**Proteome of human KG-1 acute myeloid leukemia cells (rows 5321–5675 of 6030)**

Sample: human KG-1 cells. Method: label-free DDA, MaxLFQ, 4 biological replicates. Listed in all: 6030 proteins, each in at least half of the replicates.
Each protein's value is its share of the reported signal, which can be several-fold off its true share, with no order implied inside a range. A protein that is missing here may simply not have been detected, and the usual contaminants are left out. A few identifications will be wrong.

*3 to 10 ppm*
gene name	accession	name
AAMDC	Q9H7C9	Mth938 domain-containing protein
AASS	Q9UDR5	Alpha-aminoadipic semialdehyde synthase, mitochondrial
ABRAXAS1	Q6UWZ7	BRCA1-A complex subunit Abraxas 1
ACP2	P11117	Lysosomal acid phosphatase
ADAP1	O75689	Arf-GAP with dual PH domain-containing protein 1
AFG2B	Q9BVQ7	ATPase family gene 2 protein homolog B
AGTPBP1	Q9UPW5	Cytosolic carboxypeptidase 1
AHCYL2	Q96HN2	Adenosylhomocysteinase 3
AHDC1	Q5TGY3	Transcription factor Gibbin
AKT1S1	Q96B36	Proline-rich AKT1 substrate 1
ALDH1L2	Q3SY69	Mitochondrial 10-formyltetrahydrofolate dehydrogenase
ALKBH3	Q96Q83	Alpha-ketoglutarate-dependent dioxygenase alkB homolog 3
ALKBH4	Q9NXW9	Alpha-ketoglutarate-dependent dioxygenase alkB homolog 4
ALKBH8	Q96BT7	tRNA (carboxymethyluridine(34)-5-O)-methyltransferase ALKBH8
ANKRD46	Q86W74	Ankyrin repeat domain-containing protein 46
ANO6	Q4KMQ2	Anoctamin-6
ARFRP1	Q13795	ADP-ribosylation factor-related protein 1
ARHGAP18	Q8N392	Rho GTPase-activating protein 18
ARL14EP	Q8N8R7	ARL14 effector protein
ARL15	Q9NXU5	ADP-ribosylation factor-like protein 15
ARNT	P27540	Aryl hydrocarbon receptor nuclear translocator
ATF7	P17544	Cyclic AMP-dependent transcription factor ATF-7
ATF7IP	Q6VMQ6	Activating transcription factor 7-interacting protein 1
ATP11B	Q9Y2G3	Phospholipid-transporting ATPase IF
ATP1B1	P05026	Sodium/potassium-transporting ATPase subunit beta-1
ATPAF1	Q5TC12	ATP synthase mitochondrial F1 complex assembly factor 1
ATR	Q13535	Serine/threonine-protein kinase ATR
ATRN	O75882	Attractin
B3GAT3	O94766	Galactosylgalactosylxylosylprotein 3-beta-glucuronosyltransferase 3
BEND3	Q5T5X7	BEN domain-containing protein 3
BLTP3B	A0JNW5	Bridge-like lipid transfer protein family member 3B
BOLA1	Q9Y3E2	BolA-like protein 1
BORCS5	Q969J3	BLOC-1-related complex subunit 5
BORCS6	Q96GS4	BLOC-1-related complex subunit 6
BPGM	P07738	Bisphosphoglycerate mutase
BTD	P43251	Biotinidase
C6orf89	Q6UWU4	Bombesin receptor-activated protein C6orf89
CABIN1	Q9Y6J0	Calcineurin-binding protein cabin-1
CAMKK2	Q96RR4	Calcium/calmodulin-dependent protein kinase kinase 2
CAMKMT	Q7Z624	Calmodulin-lysine N-methyltransferase
CASP9	P55211	Caspase-9
CCDC88B	A6NC98	Coiled-coil domain-containing protein 88B
CCNDBP1	O95273	Cyclin-D1-binding protein 1
CCNL2	Q96S94	Cyclin-L2
CD244	Q9BZW8	Natural killer cell receptor 2B4
CD59	P13987	CD59 glycoprotein
CD86	P42081	T-lymphocyte activation antigen CD86
CD93	Q9NPY3	Complement component C1q receptor
CDC37L1	Q7L3B6	Hsp90 co-chaperone Cdc37-like 1
CDCA7	Q9BWT1	Cell division cycle-associated protein 7
CDIPT	O14735	CDP-diacylglycerol--inositol 3-phosphatidyltransferase
CEBPB	P17676	CCAAT/enhancer-binding protein beta
CENPS	Q8N2Z9	Centromere protein S
CENPU	Q71F23	Centromere protein U
CEP135	Q66GS9	Centrosomal protein of 135 kDa
CEP152	O94986	Centrosomal protein of 152 kDa
CEP97	Q8IW35	Centrosomal protein of 97 kDa
CHST12	Q9NRB3	Carbohydrate sulfotransferase 12
CHST14	Q8NCH0	Carbohydrate sulfotransferase 14
CHTF8	P0CG13	Chromosome transmission fidelity protein 8 homolog
CKAP2L	Q8IYA6	Cytoskeleton-associated protein 2-like
CLASRP	Q8N2M8	CLK4-associating serine/arginine rich protein
CLEC3B	P05452	Tetranectin
CMC2	Q9NRP2	COX assembly mitochondrial protein 2 homolog
CMIP	Q8IY22	C-Maf-inducing protein
CNOT6L	Q96LI5	CCR4-NOT transcription complex subunit 6-like
CNPY4	Q8N129	Protein canopy homolog 4
CNST	Q6PJW8	Consortin
COMMD3	Q9UBI1	COMM domain-containing protein 3
COMTD1	Q86VU5	Catechol O-methyltransferase domain-containing protein 1
CPTP	Q5TA50	Ceramide-1-phosphate transfer protein
CTBS	Q01459	Di-N-acetylchitobiase
CYLD	Q9NQC7	Ubiquitin carboxyl-terminal hydrolase CYLD
DAG1	Q14118	Dystroglycan 1
DCAF16	Q9NXF7	DDB1- and CUL4-associated factor 16
DDX60	Q8IY21	Probable ATP-dependent RNA helicase DDX60
DESI2	Q9BSY9	Deubiquitinase DESI2
DFFB	O76075	DNA fragmentation factor subunit beta
DGUOK	Q16854	Deoxyguanosine kinase, mitochondrial
DHDDS	Q86SQ9	Dehydrodolichyl diphosphate synthase complex subunit DHDDS
DHRS1	Q96LJ7	Dehydrogenase/reductase SDR family member 1
DIAPH3	Q9NSV4	Protein diaphanous homolog 3
DNAAF2	Q9NVR5	Protein kintoun
DNAJB4	Q9UDY4	DnaJ homolog subfamily B member 4
DOK2	O60496	Docking protein 2
DOLPP1	Q86YN1	Dolichyldiphosphatase 1
DOP1B	Q9Y3R5	Protein DOP1B
DPCD	Q9BVM2	Protein DPCD
DPH1	Q9BZG8	2-(3-amino-3-carboxypropyl)histidine synthase subunit 1
DPYSL3	Q14195	Dihydropyrimidinase-related protein 3
EAF2	Q96CJ1	ELL-associated factor 2
ECE1	P42892	Endothelin-converting enzyme 1
EEF1AKMT1	Q8WVE0	EEF1A lysine methyltransferase 1
EHBP1	Q8NDI1	EH domain-binding protein 1
ENOSF1	Q7L5Y1	Mitochondrial enolase superfamily member 1
FAM241A	Q8N8J7	Uncharacterized protein FAM241A
FBXL12	Q9NXK8	F-box/LRR-repeat protein 12
FBXL18	Q96ME1	F-box/LRR-repeat protein 18
FBXO45	P0C2W1	F-box/SPRY domain-containing protein 1
FCHO1	O14526	F-BAR domain only protein 1
FNDC3B	Q53EP0	Fibronectin type III domain-containing protein 3B
FOXP4	Q8IVH2	Forkhead box protein P4
FUCA2	Q9BTY2	Plasma alpha-L-fucosidase
GBP4	Q96PP9	Guanylate-binding protein 4
GCOM1	H8Y6P7	DNA-directed RNA polymerase II subunit GRINL1A
GDAP2	Q9NXN4	Ganglioside-induced differentiation-associated protein 2
GDPGP1	Q6ZNW5	GDP-D-glucose phosphorylase 1
GIMAP7	Q8NHV1	GTPase IMAP family member 7
GPN3	Q9UHW5	GPN-loop GTPase 3
GTF2H5	Q6ZYL4	General transcription factor IIH subunit 5
GTPBP8	Q8N3Z3	GTP-binding protein 8
HAUS2	Q9NVX0	HAUS augmin-like complex subunit 2
HAUS3	Q68CZ6	HAUS augmin-like complex subunit 3
HDAC4	P56524	Histone deacetylase 4
HIGD2A	Q9BW72	HIG1 domain family member 2A, mitochondrial
HJURP	Q8NCD3	Holliday junction recognition protein
HMGA2	P52926	High mobility group protein HMGI-C
HSD17B8	Q92506	(3R)-3-hydroxyacyl-CoA dehydrogenase
HUS1	O60921	Checkpoint protein HUS1
ICAM2	P13598	Intercellular adhesion molecule 2
ICMT	O60725	Protein-S-isoprenylcysteine O-methyltransferase
INPP4A	Q96PE3	Inositol polyphosphate-4-phosphatase type I A
IP6K1	Q92551	Inositol hexakisphosphate kinase 1
IQGAP3	Q86VI3	Ras GTPase-activating-like protein IQGAP3
IRF2	P14316	Interferon regulatory factor 2
IRF9	Q00978	Interferon regulatory factor 9
ITFG2	Q969R8	KICSTOR complex protein ITFG2
ITGAX	P20702	Integrin alpha-X
JAK2	O60674	Tyrosine-protein kinase JAK2
JUNB	P17275	Transcription factor JunB
KALRN	O60229	Kalirin
KANSL3	Q9P2N6	KAT8 regulatory NSL complex subunit 3
KDM6A/UTY	O15550	Lysine-specific demethylase 6A
KIAA0930	Q6ICG6	Uncharacterized protein KIAA0930
KLF13	Q9Y2Y9	Krueppel-like factor 13
KLHDC3	Q9BQ90	Kelch domain-containing protein 3
KRTCAP2	Q8N6L1	Dolichyl-diphosphooligosaccharide--protein glycosyltransferase subunit KCP2
KYAT1	Q16773	Kynurenine--oxoglutarate transaminase 1
L3MBTL2	Q969R5	Lethal(3)malignant brain tumor-like protein 2
LACC1	Q8IV20	Purine nucleoside phosphorylase LACC1
LATS1	O95835	Serine/threonine-protein kinase LATS1
LDLRAP1	Q5SW96	Low density lipoprotein receptor adapter protein 1
LENG8	Q96PV6	Leukocyte receptor cluster member 8
LENG9	Q96B70	Leukocyte receptor cluster member 9
LEPROTL1	O95214	Leptin receptor overlapping transcript-like 1
LHPP	Q9H008	Phospholysine phosphohistidine inorganic pyrophosphate phosphatase
LMO7	Q8WWI1	LIM domain only protein 7
LPGAT1	Q92604	Acyl-CoA:lysophosphatidylglycerol acyltransferase 1
LRRC20	Q8TCA0	Leucine-rich repeat-containing protein 20
LYST	Q99698	Lysosomal-trafficking regulator
MAD2L1BP	Q15013	MAD2L1-binding protein
MAD2L2	Q9UI95	Mitotic spindle assembly checkpoint protein MAD2B
MALT1	Q9UDY8	Mucosa-associated lymphoid tissue lymphoma translocation protein 1
MAP1LC3B/MAP1LC3B2	Q9GZQ8	Microtubule-associated protein 1 light chain 3 beta
MCRIP2	Q9BUT9	MAPK regulated corepressor interacting protein 2
MED10	Q9BTT4	Mediator of RNA polymerase II transcription subunit 10
MED22	Q15528	Mediator of RNA polymerase II transcription subunit 22
METAP1D	Q6UB28	Methionine aminopeptidase 1D, mitochondrial
METTL15	A6NJ78	12S rRNA N(4)-cytidine methyltransferase METTL15
MFGE8	Q08431	Lactadherin
MFSD10	Q14728	Major facilitator superfamily domain-containing protein 10
MGA	Q8IWI9	MAX gene-associated protein
MIB1	Q86YT6	E3 ubiquitin-protein ligase MIB1
MICALL2	Q8IY33	MICAL-like protein 2
MICU2	Q8IYU8	Calcium uptake protein 2, mitochondrial
MID1IP1	Q9NPA3	Mid1-interacting protein 1
MIEF1	Q9NQG6	Mitochondrial dynamics protein MIEF1
MINPP1	Q9UNW1	Multiple inositol polyphosphate phosphatase 1
MLLT6	P55198	Protein AF-17
MMS22L	Q6ZRQ5	Protein MMS22-like
MON1B	Q7L1V2	Vacuolar fusion protein MON1 homolog B
MPDU1	O75352	Mannose-P-dolichol utilization defect 1 protein
MRPL35	Q9NZE8	Large ribosomal subunit protein bL35m
MRTFB	Q9ULH7	Myocardin-related transcription factor B
MSL1	Q68DK7	Male-specific lethal 1 homolog
MSMO1	Q15800	Methylsterol monooxygenase 1
MSRA	Q9UJ68	Mitochondrial peptide methionine sulfoxide reductase
MT-CYB	P00156	Cytochrome b
MTFR1L	Q9H019	Mitochondrial fission regulator 1-like
MTMR1	Q13613	Phosphatidylinositol-3-phosphate phosphatase MTMR1
MTMR3	Q13615	Phosphatidylinositol-3,5-bisphosphate 3-phosphatase MTMR3
MTSS2	Q765P7	Protein MTSS 2
MZT1	Q08AG7	Mitotic-spindle organizing protein 1
N4BP1	O75113	NEDD4-binding protein 1
NAA38	Q9BRA0	N-alpha-acetyltransferase 38, NatC auxiliary subunit
NAGLU	P54802	Alpha-N-acetylglucosaminidase
NAT14	Q8WUY8	Probable N-acetyltransferase 14
NCOA4	Q13772	Nuclear receptor coactivator 4
NCOA6	Q14686	Nuclear receptor coactivator 6
NECTIN1	Q15223	Nectin-1
NF2	P35240	Merlin
NFATC3	Q12968	Nuclear factor of activated T-cells, cytoplasmic 3
NHEJ1	Q9H9Q4	Non-homologous end-joining factor 1
NKIRAS2	Q9NYR9	NF-kappa-B inhibitor-interacting Ras-like protein 2
NOL12	Q9UGY1	Nucleolar protein 12
NQO1	P15559	NAD(P)H dehydrogenase [quinone] 1
NR2C2	P49116	Nuclear receptor subfamily 2 group C member 2
NRDE2	Q9H7Z3	Nuclear exosome regulator NRDE2
NT5E	P21589	5'-nucleotidase
ORAI1	Q96D31	Calcium release-activated calcium channel protein 1
PACSIN3	Q9UKS6	Protein kinase C and casein kinase substrate in neurons protein 3
PANK2	Q9BZ23	Pantothenate kinase 2, mitochondrial
PARP4	Q9UKK3	Protein mono-ADP-ribosyltransferase PARP4
PCGF1	Q9BSM1	Polycomb group RING finger protein 1
PCYOX1L	Q8NBM8	Prenylcysteine oxidase 1-like
PER3	P56645	Period circadian protein homolog 3
PFKFB2	O60825	6-phosphofructo-2-kinase/fructose-2,6-bisphosphatase 2
PGPEP1	Q9NXJ5	Pyroglutamyl-peptidase 1
PHLPP1	O60346	PH domain leucine-rich repeat-containing protein phosphatase 1
PHYKPL	Q8IUZ5	5-phosphohydroxy-L-lysine phospho-lyase
PIAS4	Q8N2W9	E3 SUMO-protein ligase PIAS4
PIGN	O95427	GPI ethanolamine phosphate transferase 1
PKN2	Q16513	Serine/threonine-protein kinase N2
PLA2G15	Q8NCC3	Lysosomal phospholipase A and acyltransferase
PLCL2	Q9UPR0	Inactive phospholipase C-like protein 2
PLEKHG4	Q58EX7	Puratrophin-1
POC5	Q8NA72	Centrosomal protein POC5
PODXL2	Q9NZ53	Podocalyxin-like protein 2
POGLUT2	Q6UW63	Protein O-glucosyltransferase 2
POLR1H	Q9P1U0	DNA-directed RNA polymerase I subunit RPA12
POP7	O75817	Ribonuclease P protein subunit p20
PPP1R12C	Q9BZL4	Protein phosphatase 1 regulatory subunit 12C
PPP2CB	P62714	Serine/threonine-protein phosphatase 2A catalytic subunit beta isoform
PPP2R2D	Q66LE6	Serine/threonine-protein phosphatase 2A 55 kDa regulatory subunit B delta isoform
PRKD3	O94806	Serine/threonine-protein kinase D3
PRR12	Q9ULL5	Proline-rich protein 12
PRRC2B	Q5JSZ5	Protein PRRC2B
PVR	P15151	Poliovirus receptor
Q6ZSR9	Q6ZSR9	Uncharacterized protein FLJ45252
RAB11FIP5	Q9BXF6	Rab11 family-interacting protein 5
RAB23	Q9ULC3	Ras-related protein Rab-23
RAB29	O14966	Ras-related protein Rab-7L1
RAB2B	Q8WUD1	Ras-related protein Rab-2B
RAB31	Q13636	Ras-related protein Rab-31
RAC3	P60763	Ras-related C3 botulinum toxin substrate 3
RAD54L2	Q9Y4B4	Helicase ARIP4
RANGRF	Q9HD47	Ran guanine nucleotide release factor
RARS2	Q5T160	Probable arginine--tRNA ligase, mitochondrial
RBL1	P28749	Retinoblastoma-like protein 1
RBMX2	Q9Y388	RNA-binding motif protein, X-linked 2
RBMXL1	Q96E39	RNA binding motif protein, X-linked-like-1
RCHY1	Q96PM5	RING finger and CHY zinc finger domain-containing protein 1
REEP3	Q6NUK4	Receptor expression-enhancing protein 3
RELB	Q01201	Transcription factor RelB
RETREG2	Q8NC44	Reticulophagy regulator 2
RETREG3	Q86VR2	Reticulophagy regulator 3
RNASEH1	O60930	Ribonuclease H1
RNF13	O43567	E3 ubiquitin-protein ligase RNF13
RNF168	Q8IYW5	E3 ubiquitin-protein ligase RNF168
RNF31	Q96EP0	E3 ubiquitin-protein ligase RNF31
RP9	Q8TA86	Retinitis pigmentosa 9 protein
RPAIN	Q86UA6	RPA-interacting protein
RPL22L1	Q6P5R6	Ribosomal protein eL22-like
RPP14	O95059	Ribonuclease P protein subunit p14
RPP25L	Q8N5L8	Ribonuclease P protein subunit p25-like protein
RRAS	P10301	Ras-related protein R-Ras
RWDD4	Q6NW29	RWD domain-containing protein 4
SATB2	Q9UPW6	DNA-binding protein SATB2
SDHAF4	Q5VUM1	Succinate dehydrogenase assembly factor 4, mitochondrial
SECISBP2	Q96T21	Selenocysteine insertion sequence-binding protein 2
SENP1	Q9P0U3	Sentrin-specific protease 1
SENP6	Q9GZR1	Sentrin-specific protease 6
SENP7	Q9BQF6	Sentrin-specific protease 7
SEPSECS	Q9HD40	O-phosphoseryl-tRNA(Sec) selenium transferase
SEPTIN1	Q8WYJ6	Septin-1
SGO2	Q562F6	Shugoshin 2
SHFL	Q9NUL5	Shiftless antiviral inhibitor of ribosomal frameshifting protein
SIRT6	Q8N6T7	NAD-dependent protein deacylase sirtuin-6
SLA2	Q9H6Q3	Src-like-adapter 2
SLC12A2	P55011	Solute carrier family 12 member 2
SLC12A9	Q9BXP2	Solute carrier family 12 member 9
SLC15A4	Q8N697	Solute carrier family 15 member 4
SLC20A2	Q08357	Sodium-dependent phosphate transporter 2
SLC25A17	O43808	Peroxisomal membrane protein PMP34
SLC2A6	Q9UGQ3	Solute carrier family 2, facilitated glucose transporter member 6
SLC30A6	Q6NXT4	Zinc transporter 6
SLC30A7	Q8NEW0	Zinc transporter 7
SLC35A1	P78382	CMP-sialic acid transporter
SLC39A9	Q9NUM3	Zinc transporter ZIP9
SLC44A2	Q8IWA5	Choline transporter-like protein 2
SLC5A3	P53794	Sodium/myo-inositol cotransporter
SMG6	Q86US8	Telomerase-binding protein EST1A
SMIM13	P0DJ93	Small integral membrane protein 13
SNRNP27	Q8WVK2	U4/U6.U5 small nuclear ribonucleoprotein 27 kDa protein
SNX8	Q9Y5X2	Sorting nexin-8
SPPL2A	Q8TCT8	Signal peptide peptidase-like 2A
SSBP4	Q9BWG4	Single-stranded DNA-binding protein 4
SUDS3	Q9H7L9	Sin3 histone deacetylase corepressor complex component SDS3
SUFU	Q9UMX1	Suppressor of fused homolog
SUPT7L	O94864	STAGA complex 65 subunit gamma
TADA1	Q96BN2	Transcriptional adapter 1
TAF5L	O75529	TAF5-like RNA polymerase II p300/CBP-associated factor-associated factor 65 kDa subunit 5L
TAL1	P17542	T-cell acute lymphocytic leukemia protein 1
TANGO6	Q9C0B7	Transport and Golgi organization protein 6 homolog
TAOK2	Q9UL54	Serine/threonine-protein kinase TAO2
TAPT1	Q6NXT6	Transmembrane anterior posterior transformation protein 1 homolog
TBPL1	P62380	TATA box-binding protein-like 1
TEFM	Q96QE5	Transcription elongation factor, mitochondrial
TGFBRAP1	Q8WUH2	Transforming growth factor-beta receptor-associated protein 1
THAP11	Q96EK4	THAP domain-containing protein 11
TIMM17A	Q99595	Mitochondrial import inner membrane translocase subunit Tim17-A
TIPIN	Q9BVW5	TIMELESS-interacting protein
TLR9	Q9NR96	Toll-like receptor 9
TM2D3	Q9BRN9	TM2 domain-containing protein 3
TM7SF3	Q9NS93	Transmembrane 7 superfamily member 3
TMC6	Q7Z403	Transmembrane channel-like protein 6
TMC8	Q8IU68	Transmembrane channel-like protein 8
TMEM222	Q9H0R3	Transmembrane protein 222
TMEM223	A0PJW6	Transmembrane protein 223
TMEM230	Q96A57	Transmembrane protein 230
TMEM258	P61165	Dolichyl-diphosphooligosaccharide--protein glycosyltransferase subunit TMEM258
TMEM59	Q9BXS4	Transmembrane protein 59
TMEM63A	O94886	Mechanosensitive cation channel TMEM63A
TMUB1	Q9BVT8	Transmembrane and ubiquitin-like domain-containing protein 1
TOP3B	O95985	DNA topoisomerase 3-beta-1
TOR2A	Q5JU69	Torsin-2A
TRIM11	Q96F44	E3 ubiquitin-protein ligase TRIM11
TRIM38	O00635	E3 ubiquitin-protein ligase TRIM38
TRIM58	Q8NG06	E3 ubiquitin-protein ligase TRIM58
TRMT10A	Q8TBZ6	tRNA methyltransferase 10 homolog A
TRNAU1AP	Q9NX07	tRNA selenocysteine 1-associated protein 1
TSC1	Q92574	Hamartin
TTC19	Q6DKK2	Tetratricopeptide repeat protein 19, mitochondrial
TTC38	Q5R3I4	Tetratricopeptide repeat protein 38
TUBGCP6	Q96RT7	Gamma-tubulin complex component 6
TWF1	Q12792	Twinfilin-1
TWSG1	Q9GZX9	Twisted gastrulation protein homolog 1
TYK2	P29597	Non-receptor tyrosine-protein kinase TYK2
UBE2B	P63146	Ubiquitin-conjugating enzyme E2 B
UBE2H	P62256	Ubiquitin-conjugating enzyme E2 H
UBTD2	Q8WUN7	Ubiquitin domain-containing protein 2
UCKL1	Q9NWZ5	Uridine-cytidine kinase-like 1
UNC93B1	Q9H1C4	Protein unc-93 homolog B1
UQCC3	Q6UW78	Ubiquinol-cytochrome-c reductase complex assembly factor 3
VMA12	Q8N511	Vacuolar ATPase assembly protein VMA12
VPS13D	Q5THJ4	Intermembrane lipid transfer protein VPS13D
VPS37A	Q8NEZ2	Vacuolar protein sorting-associated protein 37A
VSTM1	Q6UX27	V-set and transmembrane domain-containing protein 1
WEE1	P30291	Wee1-like protein kinase
WWOX	Q9NZC7	WW domain-containing oxidoreductase
YIPF3	Q9GZM5	Protein YIPF3
YIPF5	Q969M3	Protein YIPF5
YPEL5	P62699	Protein yippee-like 5
YY1AP1	Q9H869	YY1-associated protein 1
ZFAND2B	Q8WV99	AN1-type zinc finger protein 2B
ZFC3H1	O60293	Zinc finger C3H1 domain-containing protein
ZFTRAF1	P0DTL6	Zinc finger TRAF-type-containing protein 1
ZFX/ZFY	P17010	Zinc finger X-chromosomal protein
ZFYVE1	Q9HBF4	Zinc finger FYVE domain-containing protein 1
ZMYND11	Q15326	Zinc finger MYND domain-containing protein 11
ZNF131	P52739	Zinc finger protein 131
ZNF292	O60281	Zinc finger protein 292
ZNF516	Q92618	Zinc finger protein 516
ZNF609	O15014	Zinc finger protein 609
ZNF668	Q96K58	Zinc finger protein 668